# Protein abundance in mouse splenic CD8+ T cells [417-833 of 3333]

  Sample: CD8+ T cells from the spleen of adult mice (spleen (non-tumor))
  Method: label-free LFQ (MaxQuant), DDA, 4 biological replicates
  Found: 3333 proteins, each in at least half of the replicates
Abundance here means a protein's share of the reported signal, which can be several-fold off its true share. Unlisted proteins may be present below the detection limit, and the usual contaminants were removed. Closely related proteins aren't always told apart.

Gene,Name,Share (ppm)
Rps3a,Small ribosomal subunit protein eS1,350
Rps2,Small ribosomal subunit protein uS5,350
Rpl32,Large ribosomal subunit protein eL32,350
Ranbp2,E3 SUMO-protein ligase RanBP2,350
Rpl10/Rpl10l,Large ribosomal subunit protein uL16,350
Gsn,Gelsolin,340
Nsfl1c,NSFL1 cofactor p47,340
Mapk1,Mitogen-activated protein kinase 1,340
Pnp,Purine nucleoside phosphorylase,340
Ube2l3,Ubiquitin-conjugating enzyme E2 L3,340
Safb,Scaffold attachment factor B1,340
Rbm14,RNA-binding protein 14,340
Srp72,Signal recognition particle subunit SRP72,340
Rnh1,Ribonuclease inhibitor,340
Gbp9,Guanylate-binding protein 9,340
Lsm2,U6 snRNA-associated Sm-like protein LSm2,330
Rhoa,Transforming protein RhoA,330
Aprt,Adenine phosphoribosyltransferase,330
Adk,Adenosine kinase,330
Hexb,Beta-hexosaminidase subunit beta,330
Mapre1,Microtubule-associated protein RP/EB family member 1,330
Tnpo1,Transportin-1,320
Fyb1,FYN-binding protein 1,320
Eif4h,Eukaryotic translation initiation factor 4H,320
Eif1,Eukaryotic translation initiation factor 1,320
Raver1,Ribonucleoprotein PTB-binding 1,320
Psmc2,26S proteasome regulatory subunit 7,320
Tes,Testin,320
Erh,Enhancer of rudimentary homolog,320
Psmb4,Proteasome subunit beta type-4,320
Psmb2,Proteasome subunit beta type-2,320
Impdh2,Inosine-5'-monophosphate dehydrogenase 2,320
Cacybp,Calcyclin-binding protein,320
Farsb,Phenylalanine--tRNA ligase beta subunit,320
Hpcal1,Hippocalcin-like protein 1,310
Pgls,6-phosphogluconolactonase,310
Nap1l1,Nucleosome assembly protein 1-like 1,310
Nasp,Nuclear autoantigenic sperm protein,310
Mcm7,DNA replication licensing factor MCM7,310
Arhgap1,Rho GTPase-activating protein 1,310
Ddx6,Probable ATP-dependent RNA helicase DDX6,310
Chordc1,Cysteine and histidine-rich domain-containing protein 1,310
Capns1,Calpain small subunit 1,310
Ankrd44,Serine/threonine-protein phosphatase 6 regulatory ankyrin repeat subunit B,310
Actl6a,Actin-like protein 6A,310
Magoh/Magohb,Protein mago nashi homolog,310
Smc3,Structural maintenance of chromosomes protein 3,310
Etfb,Electron transfer flavoprotein subunit beta,310
Rps7,Small ribosomal subunit protein eS7,310
Elob,Elongin-B,310
Psmb10,Proteasome subunit beta type-10,310
Usp7,Ubiquitin carboxyl-terminal hydrolase 7,310
H1-4,Histone H1.4,310
Ddx3x/D1Pas1,ATP-dependent RNA helicase DDX3X,310
Anp32e,Acidic leucine-rich nuclear phosphoprotein 32 family member E,310
Dnaja1,DnaJ homolog subfamily A member 1,310
Cdc37,Hsp90 co-chaperone Cdc37,300
Cpne1,Copine-1,300
Psmd1,26S proteasome non-ATPase regulatory subunit 1,300
Mcm2,DNA replication licensing factor MCM2,300
Ttll12,Tubulin--tyrosine ligase-like protein 12,300
Iqgap1,Ras GTPase-activating-like protein IQGAP1,300
Acadl,"Long-chain specific acyl-CoA dehydrogenase, mitochondrial",300
Dkc1,H/ACA ribonucleoprotein complex subunit DKC1,300
Psmd6,26S proteasome non-ATPase regulatory subunit 6,300
Coro1b,Coronin-1B,300
Cnpy2,Protein canopy homolog 2,300
Rpa1,Replication protein A 70 kDa DNA-binding subunit,300
Eif6,Eukaryotic translation initiation factor 6,300
Dock8,Dedicator of cytokinesis protein 8,300
Ide,Insulin-degrading enzyme,300
Dync1h1,Cytoplasmic dynein 1 heavy chain 1,300
Slfn1,Schlafen family member 1,300
Fus,RNA-binding protein FUS,300
Mtpn,Myotrophin,290
Pdhb,"Pyruvate dehydrogenase E1 component subunit beta, mitochondrial",290
Stk24,Serine/threonine-protein kinase 24,290
Celf2,CUGBP Elav-like family member 2,290
Vps35,Vacuolar protein sorting-associated protein 35,290
Erap1,Endoplasmic reticulum aminopeptidase 1,290
Dbi,Acyl-CoA-binding protein,290
Ppid,Peptidyl-prolyl cis-trans isomerase D,290
H2-K1,"H-2 class I histocompatibility antigen, K-B alpha chain",290
Snd1,Staphylococcal nuclease domain-containing protein 1,290
Vav1,Proto-oncogene vav,290
Anxa7,Annexin A7,290
Eif3i,Eukaryotic translation initiation factor 3 subunit I,280
Rap1b,Ras-related protein Rap-1b,280
Pfkp,"ATP-dependent 6-phosphofructokinase, platelet type",280
Rars1,"Arginine--tRNA ligase, cytoplasmic",280
Got1,"Aspartate aminotransferase, cytoplasmic",280
Psmc4,26S proteasome regulatory subunit 6B,280
Acly,ATP-citrate synthase,280
C1qbp,"Complement component 1 Q subcomponent-binding protein, mitochondrial",280
Eif3e,Eukaryotic translation initiation factor 3 subunit E,280
Phb2,Prohibitin-2,280
Copg1,Coatomer subunit gamma-1,280
Glod4,Glyoxalase domain-containing protein 4,280
Casp8,Caspase-8,280
Bin1,Myc box-dependent-interacting protein 1,280
Nup98,Nuclear pore complex protein Nup98-Nup96,280
Eif3l,Eukaryotic translation initiation factor 3 subunit L,280
Nsun2,RNA cytosine C(5)-methyltransferase NSUN2,280
Apeh,Acylamino-acid-releasing enzyme,270
H2ac21,Histone H2A type 2-B,270
Snrpd3,Small nuclear ribonucleoprotein Sm D3,270
Psmd5,26S proteasome non-ATPase regulatory subunit 5,270
Pcna,Proliferating cell nuclear antigen,270
Plaa,Phospholipase A-2-activating protein,270
Eif3f,Eukaryotic translation initiation factor 3 subunit F,270
Eif5,Eukaryotic translation initiation factor 5,270
Hars1,"Histidine--tRNA ligase, cytoplasmic",270
Ybx1,Y-box-binding protein 1,270
Ipo5,Importin-5,270
Mat2a,S-adenosylmethionine synthase isoform type-2,270
Blmh,Bleomycin hydrolase,270
Actr1a,Alpha-centractin,270
Smu1,WD40 repeat-containing protein SMU1,270
Rpl7a,Large ribosomal subunit protein eL8,270
Srsf6,Serine/arginine-rich splicing factor 6,270
Glo1,Lactoylglutathione lyase,260
Tcea1,Transcription elongation factor A protein 1,260
Numa1,Nuclear mitotic apparatus protein 1,260
Dld,"Dihydrolipoyl dehydrogenase, mitochondrial",260
Psmc6,26S proteasome regulatory subunit 10B,260
Itgb2,Integrin beta-2,260
Rps25,Small ribosomal subunit protein eS25,260
Api5,Apoptosis inhibitor 5,260
Actb,"Actin, beta",260
Rbm25,RNA-binding protein 25,260
Cast,Calpastatin,260
Hnrnpul1,Heterogeneous nuclear ribonucleoprotein U-like protein 1,260
Trnt1,"CCA tRNA nucleotidyltransferase 1, mitochondrial",260
Pdia4,Protein disulfide-isomerase A4,260
Rps18,Small ribosomal subunit protein uS13,260
Sae1,SUMO-activating enzyme subunit 1,250
S100a4,Protein S100-A4,250
Hcfc1,Host cell factor 1,250
Snrpe,Small nuclear ribonucleoprotein E,250
Nutf2,Nuclear transport factor 2,250
G6pdx,Glucose-6-phosphate 1-dehydrogenase X,250
Ndufa10,"NADH dehydrogenase [ubiquinone] 1 alpha subcomplex subunit 10, mitochondrial",250
Rangap1,Ran GTPase-activating protein 1,250
Mbnl1,Muscleblind-like protein 1,250
Suclg2,"Succinate--CoA ligase [GDP-forming] subunit beta, mitochondrial",250
Ahsa1,Activator of 90 kDa heat shock protein ATPase homolog 1,250
Gatd3,"Glutamine amidotransferase-like class 1 domain-containing protein 3, mitochondrial",250
Rbm39,RNA-binding protein 39,250
Psmc3,26S proteasome regulatory subunit 6A,250
Psmc5,26S proteasome regulatory subunit 8,250
Thrap3,Thyroid hormone receptor-associated protein 3,250
Stat5b,Signal transducer and activator of transcription 5B,250
Rps6,Small ribosomal subunit protein eS6,250
Satb1,DNA-binding protein SATB1,250
Ndufs1,"NADH-ubiquinone oxidoreductase 75 kDa subunit, mitochondrial",250
Pdcd6,Programmed cell death protein 6,250
Wars1,"Tryptophan--tRNA ligase, cytoplasmic",240
Tmod3,Tropomodulin-3,240
Stat3,Signal transducer and activator of transcription 3,240
B2m,Beta-2-microglobulin,240
Hadha,"Trifunctional enzyme subunit alpha, mitochondrial",240
Luc7l2,Putative RNA-binding protein Luc7-like 2,240
Myg1,MYG1 exonuclease,240
Ptbp3,Polypyrimidine tract-binding protein 3,240
Ilf2,Interleukin enhancer-binding factor 2,240
Gspt1,Eukaryotic peptide chain release factor GTP-binding subunit ERF3A,240
Paics,Bifunctional phosphoribosylaminoimidazole carboxylase/phosphoribosylaminoimidazole succinocarboxamide synthetase,240
Srm,Spermidine synthase,240
Eif3m,Eukaryotic translation initiation factor 3 subunit M,240
Fam107b,Protein FAM107B,240
Esyt1,Extended synaptotagmin-1,240
Rprd1b,Regulation of nuclear pre-mRNA domain-containing protein 1B,240
Sugt1,Protein SGT1 homolog,240
Rpl7,Large ribosomal subunit protein uL30,240
Fermt3,Fermitin family homolog 3,240
Spn,Leukosialin,240
Dctn1,Dynactin subunit 1,240
Ehd1,EH domain-containing protein 1,240
Cpsf6,Cleavage and polyadenylation specificity factor subunit 6,240
Snx2,Sorting nexin-2,230
Sdhb,"Succinate dehydrogenase [ubiquinone] iron-sulfur subunit, mitochondrial",230
Crlf3,Cytokine receptor-like factor 3,230
Lcp2,Lymphocyte cytosolic protein 2,230
Snrpd2,Small nuclear ribonucleoprotein Sm D2,230
Pafah1b1,Platelet-activating factor acetylhydrolase IB subunit beta,230
Snrpd1,Small nuclear ribonucleoprotein Sm D1,230
Rpl18,Large ribosomal subunit protein eL18,230
Pmm2,Phosphomannomutase 2,230
Dctn2,Dynactin subunit 2,230
Tpp2,Tripeptidyl-peptidase 2,230
Psmd12,26S proteasome non-ATPase regulatory subunit 12,230
Dffa,DNA fragmentation factor subunit alpha,230
Atp5po,"ATP synthase peripheral stalk subunit OSCP, mitochondrial",230
Strap,Serine-threonine kinase receptor-associated protein,230
Rpl23a,Large ribosomal subunit protein uL23,230
Eloc,Elongin-C,230
Ube2v2,Ubiquitin-conjugating enzyme E2 variant 2,230
Atox1,Copper transport protein ATOX1,230
Nup93,Nuclear pore complex protein Nup93,220
Rab11b/Rab11a,Ras-related protein Rab-11B,220
Prep,Prolyl endopeptidase,220
Npm3,Nucleoplasmin-3,220
Cstf2,Cleavage stimulation factor subunit 2,220
Uqcrb,Cytochrome b-c1 complex subunit 7,220
Ptk2b,Protein-tyrosine kinase 2-beta,220
Rgs10,Regulator of G-protein signaling 10,220
Hadhb,"Trifunctional enzyme subunit beta, mitochondrial",220
Nsf,Vesicle-fusing ATPase,220
Rps6ka3,Ribosomal protein S6 kinase alpha-3,220
Cope,Coatomer subunit epsilon,220
Txnl1,Thioredoxin-like protein 1,220
Ppp1r11,E3 ubiquitin-protein ligase PPP1R11,220
Ccar2,Cell cycle and apoptosis regulator protein 2,220
Ube2d2/Ube2d3,Ubiquitin-conjugating enzyme E2 D2,220
Rpl8,Large ribosomal subunit protein uL2,220
Itgal,Integrin alpha-L,220
Uso1,General vesicular transport factor p115,220
Slc25a12,"Electrogenic aspartate/glutamate antiporter SLC25A12, mitochondrial",220
Sec31a,Protein transport protein Sec31A,220
Rps9,Small ribosomal subunit protein uS4,220
Ccar1,Cell division cycle and apoptosis regulator protein 1,220
G3bp1,Ras GTPase-activating protein-binding protein 1,220
Gvin1,Interferon-induced very large GTPase 1,220
Eif4a2,Eukaryotic initiation factor 4A-II,220
Spr,Sepiapterin reductase,220
Acaa1a/Acaa1b,"3-ketoacyl-CoA thiolase A, peroxisomal",210
Gmps,GMP synthase [glutamine-hydrolyzing],210
Sp110,Sp110 nuclear body protein,210
Phpt1,14 kDa phosphohistidine phosphatase,210
Ddx39a,ATP-dependent RNA helicase DDX39A,210
Srsf10,Serine/arginine-rich splicing factor 10,210
Gimap7,"GTPase, IMAP family member 7",210
Pnn,Pinin,210
Thop1,Thimet oligopeptidase,210
Ppp2r2a,Serine/threonine-protein phosphatase 2A 55 kDa regulatory subunit B alpha isoform,210
Isg15,Ubiquitin-like protein ISG15,210
Ctsc,Dipeptidyl peptidase 1,210
Tra2b,Transformer-2 protein homolog beta,210
Nars1,"Asparagine--tRNA ligase, cytoplasmic",210
Rpl13a,Large ribosomal subunit protein uL13,210
Sec24c,"SEC24 homolog C, COPII coat complex component",210
Acyp1,Acylphosphatase-1,200
Septin2,Septin-2,200
Kcnab2,Voltage-gated potassium channel subunit beta-2,200
Ubtf,Nucleolar transcription factor 1,200
Rpl30,Large ribosomal subunit protein eL30,200
Mars1,"Methionine--tRNA ligase, cytoplasmic",200
Mtrex,Exosome RNA helicase MTR4,200
Sephs1,"Selenide, water dikinase 1",200
Fnbp1,Formin-binding protein 1,200
Rps21,Small ribosomal subunit protein eS21,200
Npepps,Puromycin-sensitive aminopeptidase,200
Cox4i1,"Cytochrome c oxidase subunit 4 isoform 1, mitochondrial",200
Csrp1,Cysteine and glycine-rich protein 1,200
Cdc42,Cell division control protein 42 homolog,200
Txnrd1,"Thioredoxin reductase 1, cytoplasmic",200
Lrpprc,"Leucine-rich PPR motif-containing protein, mitochondrial",200
Tars1,"Threonine--tRNA ligase 1, cytoplasmic",200
Sod2,"Superoxide dismutase [Mn], mitochondrial",200
Rpl18a,Large ribosomal subunit protein eL20,200
Sec23b,Protein transport protein Sec23B,200
Arcn1,Coatomer subunit delta,200
Suclg1,"Succinate--CoA ligase [ADP/GDP-forming] subunit alpha, mitochondrial",200
Dnm1l,Dynamin-1-like protein,200
Uchl3/Uchl4,Ubiquitin carboxyl-terminal hydrolase isozyme L3,200
Tuba1c,Tubulin alpha-1C chain,200
Cops4,COP9 signalosome complex subunit 4,200
Lsm3,U6 snRNA-associated Sm-like protein LSm3,200
Aimp1,Aminoacyl tRNA synthase complex-interacting multifunctional protein 1,200
Vars1,Valine--tRNA ligase,200
Eci1,"Enoyl-CoA delta isomerase 1, mitochondrial",190
Napa,Alpha-soluble NSF attachment protein,190
Dnaja2,DnaJ homolog subfamily A member 2,190
Prpf4,U4/U6 small nuclear ribonucleoprotein Prp4,190
Rbm8a,RNA-binding protein 8A,190
Skp1,S-phase kinase-associated protein 1,190
Prdx4,Peroxiredoxin-4,190
Capg,Macrophage-capping protein,190
Pyhin1/Ifi214,Pyrin and HIN domain-containing protein 1,190
Rps19,Small ribosomal subunit protein eS19,190
Usp14,Ubiquitin carboxyl-terminal hydrolase 14,190
Arhgef6,Rho guanine nucleotide exchange factor 6,190
Rps24,Small ribosomal subunit protein eS24,190
Qars1,Glutamine--tRNA ligase,190
Sh3bp1,SH3 domain-binding protein 1,190
Sarnp,SAP domain-containing ribonucleoprotein,190
Prkd2,Serine/threonine-protein kinase D2,190
Gars1,Glycine--tRNA ligase,190
Ablim1,Actin-binding LIM protein 1,180
Prkcsh,Glucosidase 2 subunit beta,180
Metap2,Methionine aminopeptidase 2,180
Rpl9,Large ribosomal subunit protein uL6,180
Cat,Catalase,180
Ppm1g,Protein phosphatase 1G,180
Supt6h,Transcription elongation factor SPT6,180
RTRAF,"RNA transcription, translation and transport factor protein",180
Gls,"Glutaminase kidney isoform, mitochondrial",180
Bdh1,"D-beta-hydroxybutyrate dehydrogenase, mitochondrial",180
Dync1li1,Cytoplasmic dynein 1 light intermediate chain 1,180
Sart3,"Spliceosome associated factor 3, U4/U6 recycling protein",180
Sf3b1,Splicing factor 3B subunit 1,180
Ranbp3,Ran-binding protein 3,180
Ndufs2,"NADH dehydrogenase [ubiquinone] iron-sulfur protein 2, mitochondrial",180
Pdcd10,Programmed cell death protein 10,180
Gbp7,Guanylate-binding protein 7,180
Pdha1,"Pyruvate dehydrogenase E1 component subunit alpha, somatic form, mitochondrial",180
Git2,ARF GTPase-activating protein GIT2,180
Psap,Prosaposin,180
Rae1,mRNA export factor,180
Srsf5,Serine/arginine-rich splicing factor 5,180
Erp44,Endoplasmic reticulum resident protein 44,180
Strn,Striatin,180
Ncbp1,Nuclear cap-binding protein subunit 1,180
Rin3,Ras and Rab interactor 3,180
Calu,Calumenin,180
Arhgap4,Rho GTPase activating protein 4,180
Gimap9,GTPase IMAP family member 9,170
Nup155,Nuclear pore complex protein Nup155,170
Pgm1,Phosphoglucomutase-1,170
Ppp1cb,Serine/threonine-protein phosphatase PP1-beta catalytic subunit,170
Sucla2,"Succinate--CoA ligase [ADP-forming] subunit beta, mitochondrial",170
Nmi,N-myc-interactor,170
Ppp6r1,Serine/threonine-protein phosphatase 6 regulatory subunit 1,170
Scp2,Sterol carrier protein 2,170
Acot9/Acot10,"Acyl-coenzyme A thioesterase 9, mitochondrial",170
Sumo2,Small ubiquitin-related modifier 2,170
Aak1,AP2-associated protein kinase 1,170
Umps,Uridine 5'-monophosphate synthase,170
Eif3h,Eukaryotic translation initiation factor 3 subunit H,170
Mcm4,DNA replication licensing factor MCM4,170
Echs1,"Enoyl-CoA hydratase, mitochondrial",170
H1-5,Histone H1.5,170
Rpl17,Large ribosomal subunit protein uL22,170
Rpl22,Large ribosomal subunit protein eL22,170
Rigi,Antiviral innate immune response receptor RIG-I,170
Vdac1,Non-selective voltage-gated ion channel VDAC1,170
Add3,Gamma-adducin,170
Rps11,Small ribosomal subunit protein uS17,170
Psmd8,26S proteasome non-ATPase regulatory subunit 8,170
Sf3b5,Splicing factor 3B subunit 5,170
Eif4b,Eukaryotic translation initiation factor 4B,170
Abce1,ATP-binding cassette sub-family E member 1,170
Edc4,Enhancer of mRNA-decapping protein 4,170
S100a13,Protein S100-A13,170
Eif3k,Eukaryotic translation initiation factor 3 subunit K,170
Lypla2,Acyl-protein thioesterase 2,170
Tpp1,Tripeptidyl-peptidase 1,170
Rnmt,mRNA cap guanine-N(7) methyltransferase,170
Tsn,Translin,160
Ak2,"Adenylate kinase 2, mitochondrial",160
Pdia6,Protein disulfide-isomerase A6,160
Gdi1,Rab GDP dissociation inhibitor alpha,160
Znf207,BUB3-interacting and GLEBS motif-containing protein ZNF207,160
Copa,Coatomer subunit alpha,160
Ppp1r7,Protein phosphatase 1 regulatory subunit 7,160
Rad23b,UV excision repair protein RAD23 homolog B,160
Psmd14,26S proteasome non-ATPase regulatory subunit 14,160
Adss2,Adenylosuccinate synthetase isozyme 2,160
Mat2b,Methionine adenosyltransferase 2 subunit beta,160
Ctsa,Lysosomal protective protein,160
Qdpr,Dihydropteridine reductase,160
Cbx5,Chromobox protein homolog 5,160
Prkacb,cAMP-dependent protein kinase catalytic subunit beta,160
Pnkp,Bifunctional polynucleotide phosphatase/kinase,160
Bzw1,eIF5-mimic protein 2,160
Ctps2,CTP synthase 2,160
Vdac2,Non-selective voltage-gated ion channel VDAC2,160
Jpt1,Jupiter microtubule associated homolog 1,160
Ctbp1,C-terminal-binding protein 1,160
Rassf2,Ras association domain-containing protein 2,160
Acadvl,"Very long-chain specific acyl-CoA dehydrogenase, mitochondrial",160
Rpl10a,Large ribosomal subunit protein uL1,160
Sfxn3,Sideroflexin-3,160
Rpa2,Replication protein A 32 kDa subunit,160
Ighm,Immunoglobulin heavy constant mu,160
Prmt5,Protein arginine N-methyltransferase 5,160
Ahcyl2,Putative adenosylhomocysteinase 3,160
Upf1,Regulator of nonsense transcripts 1,160
Lsm8,U6 snRNA-associated Sm-like protein LSm8,160
Eif3g,Eukaryotic translation initiation factor 3 subunit G,160
Ppa2,"Inorganic pyrophosphatase 2, mitochondrial",160
Nudc,Nuclear migration protein nudC,160
Cycs,"Cytochrome c, somatic",150
Npc2,NPC intracellular cholesterol transporter 2,150
Fh,"Fumarate hydratase, mitochondrial",150
Nup133,Nuclear pore complex protein Nup133,150
Rpl21,Large ribosomal subunit protein eL21,150
Rab1b,Ras-related protein Rab-1B,150
H2-Q7/H2-Q9,"H-2 class I histocompatibility antigen, Q7 alpha chain",150
Snrpf,Small nuclear ribonucleoprotein F,150
Cbx1,Chromobox protein homolog 1,150
Eif3d,Eukaryotic translation initiation factor 3 subunit D,150
Fau,Ubiquitin-like FUBI-ribosomal protein eS30 fusion protein,150
Akr1a1,Aldo-keto reductase family 1 member A1,150
Inpp1,Inositol polyphosphate 1-phosphatase,150
Tcerg1,Transcription elongation regulator 1,150
Trap1,"Heat shock protein 75 kDa, mitochondrial",150
Hnrnpdl,Heterogeneous nuclear ribonucleoprotein D-like,150
Cnot1,CCR4-NOT transcription complex subunit 1,150
Cyfip1,Cytoplasmic FMR1-interacting protein 1,150
Uba6,Ubiquitin-like modifier-activating enzyme 6,150
Nudt21,Cleavage and polyadenylation specificity factor subunit 5,150
Farsa,Phenylalanine--tRNA ligase alpha subunit,150
Csnk2a1,Casein kinase II subunit alpha,150
Grk2,Beta-adrenergic receptor kinase 1,150
Ndufs3,"NADH dehydrogenase [ubiquinone] iron-sulfur protein 3, mitochondrial",150
Dlst,"Dihydrolipoyllysine-residue succinyltransferase component of 2-oxoglutarate dehydrogenase complex, mitochondrial",150
Rpl19,Large ribosomal subunit protein eL19,150
Atp6v1a,V-type proton ATPase catalytic subunit A,150
Acot2,"Acyl-coenzyme A thioesterase 2, mitochondrial",150
Ddx19a,ATP-dependent RNA helicase DDX19A,150
Clint1,Clathrin interactor 1,150
Rhog,Rho-related GTP-binding protein RhoG,150
Rnpep,Aminopeptidase B,150
Glrx3,Glutaredoxin-3,150
Rpl11,Large ribosomal subunit protein uL5,150
Pdcd5,Programmed cell death protein 5,150